**Fecal bile acids of chow-fed wild-type mice collected in the light phase**

Stool was collected during the light phase from mice eating a standard chow diet freely. Mice are nocturnal, so the light phase is their main resting and fasting period. Bile acids are made from cholesterol in the liver, secreted into the gut mostly as taurine conjugates, and then deconjugated and modified by gut bacteria, so their fecal makeup reflects both host metabolism and the microbiome.

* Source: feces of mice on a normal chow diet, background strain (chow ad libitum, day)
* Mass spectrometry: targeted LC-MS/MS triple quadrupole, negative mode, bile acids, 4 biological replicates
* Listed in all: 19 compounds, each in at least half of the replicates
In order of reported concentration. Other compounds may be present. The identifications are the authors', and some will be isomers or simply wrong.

Rank,Name
1,Deoxycholic acid
2,Hyodeoxycholic acid
3,Omega-muricholic acid
4,beta-Muricholic acid
5,Lithocholic acid
6,alpha-Muricholic acid
7,Cholic acid
8,Chenodeoxycholic acid
9,Hyocholic acid
10,Tauroursodeoxycholic acid or Taurohyodeoxycholic acid
11,Taurocholic acid
12,Glycolithocholic acid
13,Taurodeoxycholic acid
14,Taurochenodeoxycholic acid
15,Taurolithocholic acid
16,Glycocholic acid
17,Glycodeoxycholic acid
18,Glycohyodeoxycholic acid or Glycoursodeoxycholic acid
19,Glycochenodeoxycholic acid

Bacterially modified secondary bile acids lead the list: deoxycholic acid first, followed by hyodeoxycholic and omega-muricholic acid. Taurine- and glycine-conjugated forms sit far lower, consistent with efficient bacterial deconjugation in the gut. Some isomers, such as tauroursodeoxycholic and taurohyodeoxycholic acid, were not resolved from each other.